FES1A – Fes1A in Arabidopsis thaliana [Q84J81]

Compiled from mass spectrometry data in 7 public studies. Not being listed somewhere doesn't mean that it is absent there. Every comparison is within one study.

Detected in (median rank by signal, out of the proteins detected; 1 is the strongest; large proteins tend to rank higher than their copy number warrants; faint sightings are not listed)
mature pollen; no. 390 of 3700 (1 study)
seed; no. 950 of 4600 (2 studies, 660 to 1200)

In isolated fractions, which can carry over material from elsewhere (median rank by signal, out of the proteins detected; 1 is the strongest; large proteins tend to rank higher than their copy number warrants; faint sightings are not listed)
cell suspension culture, soluble fraction; no. 320 of 6000 (1 study)
seed, monosomes; no. 590 of 6300 (1 study)
seed, polysomes; no. 600 of 5300 (1 study)

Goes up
imbibed (48 h) vs after-ripened seeds, monosomal fraction [seeds of Arabidopsis thaliana accession Cvi-0]: 1.8× (n=3)
Cvi-0 vs Col-0, imbibed seeds, monosomal fraction [seeds of Arabidopsis thaliana accession Cvi-0 vs seeds of Arabidopsis thaliana accession Col-0]: 2.9× (n=3)
Cvi-0 vs Col-0, imbibed seeds, polysomal fraction [seeds of Arabidopsis thaliana accession Cvi-0 vs seeds of Arabidopsis thaliana accession Col-0]: 3.3× (n=3)
heat acclimation (37 °C, 4.5 h) vs control 22 °C, rof1 rof2 double mutant [rof1 rof2 double mutant Arabidopsis thaliana seedlings]: 6.8× (n=3)

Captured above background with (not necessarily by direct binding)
FLAG-tagged wild-type HSP70-1 pull-down vs untagged control [anti-FLAG pull-downs from roots of Arabidopsis thaliana fei1fei2 seedlings]: 14× (n=6)